Title: Pseudomonas putida murB (UDP-N-acetylenolpyruvoylglucosamine reductase) [Q88LM5]

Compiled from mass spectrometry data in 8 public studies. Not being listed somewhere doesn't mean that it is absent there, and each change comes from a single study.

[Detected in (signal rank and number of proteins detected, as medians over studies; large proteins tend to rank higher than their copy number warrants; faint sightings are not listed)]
cultured cells	no. 1400 of 2100 (7 studies, 1300 to 1800)

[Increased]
CRISPRi PP_0751+PP_4192 vs control strain, in Pseudomonas putida KT2440 CRISPRi strains engineered for isoprenol production: 2.1-fold (n=3)
CRISPRi PP_0812+PP_0813+PP_1317 vs control strain, in Pseudomonas putida KT2440 CRISPRi strains engineered for isoprenol production: 1.8-fold (n=3)
CRISPRi PP_0812+PP_0813+PP_4189 vs control strain, in Pseudomonas putida KT2440 CRISPRi strains engineered for isoprenol production: 2.2-fold (n=3)
CRISPRi PP_0814+PP_0815+PP_1506 vs control strain, in Pseudomonas putida KT2440 CRISPRi strains engineered for isoprenol production: 2.4-fold (n=3)

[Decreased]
L-malate added to D-alanine vs D-alanine alone, in engineered Pseudomonas putida KT2440 strain grown in M9 minimal medium: 2.2-fold (n=3)